== LRRC20 Leucine-rich repeat-containing protein 20, Homo sapiens [Q8TCA0] (entries 1 to 153 of 307) ==

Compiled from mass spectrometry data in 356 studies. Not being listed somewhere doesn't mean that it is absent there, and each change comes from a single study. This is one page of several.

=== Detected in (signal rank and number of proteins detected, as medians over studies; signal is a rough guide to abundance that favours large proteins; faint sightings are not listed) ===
type 2 skeletal muscle fibers: no. 190 of 1900 (1 study)
type 1 skeletal muscle fibers: no. 280 of 1900 (1 study)
skeletal muscle: no. 460 of 2100 (17 studies, middle half 440 to 620)
soleus muscle: no. 680 of 4700 (2 studies, 610 to 760)
NCI-H660 cells: no. 1000 of 9500 (1 study)
skeletal muscle fibers: no. 570 of 2200 (7 studies, 420 to 1100)
iPSC-derived dopaminergic neurons: no. 1300 of 8800 (1 study)
muscle-tendon tissue: no. 810 of 3000 (1 study)
brain organoids (Homo sapiens with Oropouche virus): no. 1300 of 5200 (1 study)
DU145 cells: no. 1600 of 6200 (2 studies, 1500 to 1600)
medulloblastoma tumor: no. 1800 of 8300 (1 study)
jejunal enteroids: no. 1700 of 6700 (1 study)
U2OS cells: no. 1700 of 5900 (16 studies, middle half 1400 to 2800)
myocardium: no. 1200 of 2800 (1 study)
heart left ventricle: no. 1900 of 6800 (2 studies, 1700 to 2000)
LPS141 cells: no. 1900 of 6600 (1 study)
interventricular septum: no. 1700 of 5400 (1 study)
OPM-2 cells: no. 2100 of 8100 (1 study)
PC-3 cells: no. 2000 of 6600 (8 studies, middle half 1800 to 2300)
stratum corneum: no. 1500 of 3500 (1 study)
left atrium: no. 1900 of 5300 (1 study)
telencephalic organoids: no. 2100 of 5900 (1 study)
VL-17A cells: no. 2100 of 6100 (1 study)
MDA-MB-231-LM2 cells: no. 2100 of 5600 (1 study)
T24 cells: no. 2400 of 7700 (2 studies, 2200 to 2600)
low-grade serous ovarian carcinoma cell lines: no. 2100 of 5500 (1 study)
LP-1 cells: no. 2600 of 8100 (1 study)
HT-29 cells: no. 2700 of 9100 (3 studies, 1800 to 3200)
right atrium: no. 2100 of 5200 (2 studies)
left ventricle: no. 2000 of 5000 (5 studies, 1600 to 2200)
motor cortex: no. 1600 of 3000 (1 study)
LM2 cells: no. 2500 of 7400 (1 study)
SW480 cells: no. 2800 of 8500 (3 studies, 2500 to 3900)
ES-2 cells: no. 2100 of 4800 (1 study)
OVCAR-8 cells: no. 2400 of 6000 (1 study)
neurons: no. 2300 of 5800 (1 study)
double-positive cells: no. 2400 of 5800 (1 study)
stem cell-derived islets: no. 2100 of 4700 (1 study)
H441 cells: no. 2800 of 7700 (2 studies, 2700 to 2800)
uterine fluid: no. 1500 of 2400 (1 study)
colorectal cancer organoids: no. 2500 of 6400 (1 study)
LNCaP cells: no. 2600 of 6600 (3 studies, 1300 to 3700)
cerebral cortex: no. 2400 of 5500 (1 study)
breast tumor: no. 2300 of 4900 (1 study)
prostate cancer organoids: no. 2800 of 7100 (1 study)
CHME3 cells: no. 2100 of 3800 (1 study)
SNU-423 cells: no. 2700 of 6600 (1 study)
1321N1 cells: no. 3500 of 11000 (1 study)
glioblastoma: no. 3100 of 8300 (2 studies, 2200 to 4000)
H1299 cells: no. 3000 of 7500 (2 studies, 2300 to 3600)
Panc-1 cells: no. 2900 of 6800 (4 studies, 2400 to 3100)
pancreatic neuroendocrine neoplasm: no. 2900 of 7000 (1 study)
frontal cortex: no. 2300 of 4100 (3 studies, 1500 to 4000)
kidney endothelial cells: no. 3300 of 8500 (1 study)
heart: no. 1900 of 3000 (2 studies, 1000 to 2900)
SW1463 cells: no. 3300 of 8600 (1 study)
medulloblastoma: no. 3200 of 7700 (2 studies, 1800 to 4500)
lymphoma cell lines: no. 3400 of 9100 (1 study)
iPSC-derived midbrain dopaminergic neurons: no. 3000 of 6800 (2 studies, 1700 to 4200)
brain endothelial cells: no. 3400 of 8500 (1 study)
EA.hy926 cells: no. 3200 of 7900 (2 studies, 2300 to 4100)
HD-MB03 cells: no. 2400 of 4300 (2 studies)
ABC-1 cells: no. 2100 of 3300 (1 study)
COR-L24 cells: no. 3400 of 8500 (1 study)
skin: no. 2200 of 3400 (1 study)
renal proximal tubular epithelial cells (Homo sapiens with BK polyomavirus): no. 3200 of 7500 (1 study)
renal proximal tubular epithelial cells: no. 3200 of 7500 (1 study)
pancreatic islets: no. 3100 of 6900 (1 study)
blood: no. 2200 of 3400 (1 study)
IGROV1 cells: no. 2700 of 5200 (1 study)
white matter: no. 3100 of 6900 (1 study)
pancreatic cancer cell lines: no. 2300 of 3500 (1 study)
A2780 cells: no. 3000 of 6100 (2 studies, 2700 to 3300)
Caco-2 cells (Homo sapiens with Severe acute respiratory syndrome coronavirus 2): no. 3000 of 6100 (2 studies, 2400 to 3600)
pancreatic cancer cells: no. 3000 of 6300 (1 study)
HPAC cells: no. 2500 of 4300 (2 studies, 1600 to 3400)
A549 cells: no. 3400 of 7500 (14 studies, middle half 2800 to 4000)
substantia nigra: no. 2800 of 5000 (2 studies, 2300 to 3200)
GAMG cells: no. 3300 of 7000 (2 studies, 3100 to 3500)
Kasumi-1 cells: no. 2700 of 4500 (1 study)
SK-N-BE(2) cells: no. 3200 of 6600 (2 studies, 2800 to 3600)
T-ALL cells: no. 3500 of 7500 (1 study)
GP2d cells: no. 3300 of 6700 (1 study)
NB1 cells: no. 3700 of 8300 (2 studies, 2800 to 4600)
Calu-3 cells (Homo sapiens with Severe acute respiratory syndrome coronavirus 2): no. 3500 of 7400 (3 studies, 3000 to 3800)
cardiac endothelial cells: no. 3700 of 8400 (1 study)
neural progenitor cells: no. 3500 of 7300 (3 studies, 2300 to 3500)
RCC4 cells: no. 3300 of 6300 (1 study)
THP-1 cells: no. 3100 of 5900 (1 study)
Caco-2 cells: no. 3500 of 7400 (1 study)
MOLT-4 cells: no. 3100 of 5600 (2 studies, 3000 to 3200)
Jurkat cells: no. 3400 of 6800 (11 studies, middle half 2600 to 4000)
lung endothelial cells: no. 3900 of 8500 (1 study)
cerebral organoids: no. 3600 of 7200 (4 studies, 3000 to 4100)
premotor cortex: no. 2500 of 3700 (1 study)
colon: no. 2900 of 4800 (1 study)
2-cell embryo: no. 3300 of 6100 (1 study)
HMy2.C1R cells: no. 3700 of 7700 (1 study)
143B cells: no. 2800 of 4500 (1 study)
skin organoid epidermis: no. 3600 of 7100 (1 study)
cancer cell lines: no. 3600 of 6900 (2 studies, 3400 to 3800)
A549 cells (Homo sapiens with Influenza A virus): no. 4000 of 8600 (3 studies, 2700 to 5300)
hippocampus: no. 3000 of 4800 (1 study)
A549 cells (Homo sapiens with Simian adenovirus Y25 with Severe acute respiratory syndrome coronavirus 2): no. 3500 of 6400 (1 study)
HUVEC: no. 4100 of 8900 (2 studies, 3600 to 4600)
IMR-90 cells: no. 3800 of 7500 (1 study)
neutrophils: no. 3100 of 5000 (1 study)
patient-derived glioblastoma cells: no. 2800 of 4100 (1 study)
A549 cells (Homo sapiens with Influenza B virus): no. 3200 of 5300 (1 study)
Calu-3 cells: no. 3800 of 7400 (2 studies, 3400 to 4300)
BT-474 cells: no. 3500 of 6100 (3 studies, 3300 to 4200)
SEM cells: no. 4000 of 8100 (1 study)
iPSC-derived midbrain progenitor cells: no. 3700 of 6700 (1 study)
GSC456 glioblastoma stem cells: no. 3800 of 7000 (1 study)
ERα-CALUX cells: no. 3100 of 4700 (1 study)
cholangiocytes: no. 3900 of 7500 (1 study)
DLD-1 cells: no. 4400 of 9300 (2 studies, 3700 to 5000)
germinal vesicle oocytes: no. 3500 of 6000 (1 study)
OECM-1 cells: no. 3700 of 6700 (1 study)
Capan-2 cells: no. 3200 of 4900 (1 study)
cortical organoids: no. 3200 of 4800 (1 study)
MDA-MB-468 cells: no. 4200 of 8200 (2 studies, 3500 to 4800)
Panc 10.05 cells: no. 3400 of 5500 (1 study)
SW620 cells: no. 3800 of 6800 (2 studies, 3300 to 4400)
EBC-1 cells: no. 3900 of 7100 (1 study)
iPSC-derived neuronal cells: no. 4000 of 7600 (1 study)
U937 cells: no. 4000 of 7300 (1 study)
SU.86.86 cells: no. 4100 of 7900 (1 study)
embryonic stem cells: no. 4300 of 8400 (2 studies, 3900 to 4700)
neural stem cells: no. 4300 of 8400 (2 studies, 3800 to 4700)
JHOC-5 cells: no. 3900 of 6900 (2 studies, 3200 to 4500)
H460 cells: no. 3800 of 6500 (1 study)
differentiated neural progenitor cells: no. 3600 of 5900 (1 study)
K029A cells: no. 3800 of 6600 (1 study)
patient-derived tumoroids: no. 3800 of 6600 (1 study)
Flp-In 293 cells: no. 4100 of 7700 (1 study)
MDA-MB-231 cells: no. 3600 of 5800 (12 studies, middle half 2200 to 4100)
enteroids: no. 3800 of 6300 (1 study)
MCF-7 cells: no. 3900 of 6800 (8 studies, middle half 3700 to 4200)
A549-ACE2 cells (Homo sapiens with Severe acute respiratory syndrome coronavirus 2): no. 3600 of 5700 (1 study)
SH-SY5Y cells: no. 4200 of 7500 (8 studies, middle half 3900 to 4400)
HaCaT cells: no. 4400 of 8400 (3 studies, 4300 to 4600)
HAP1 cells: no. 4400 of 8100 (4 studies, 3400 to 6300)
iPSC-derived neurons: no. 4200 of 7500 (2 studies)
aortic endothelial cells: no. 4500 of 8600 (1 study)
T cells: no. 3500 of 5100 (1 study)
blood outgrowth endothelial cells: no. 4500 of 8300 (1 study)
leukemic stem/progenitor cells: no. 4300 of 7800 (1 study)
ovarian tumor: no. 4500 of 8100 (2 studies, 4400 to 4500)
iPSC-derived cardiomyocytes: no. 4000 of 6500 (3 studies, 3500 to 5500)
exocrine pancreas: no. 4100 of 6700 (1 study)
intestinal epithelial cell monolayers: no. 3700 of 5500 (1 study)
liver endothelial cells: no. 4600 of 8400 (1 study)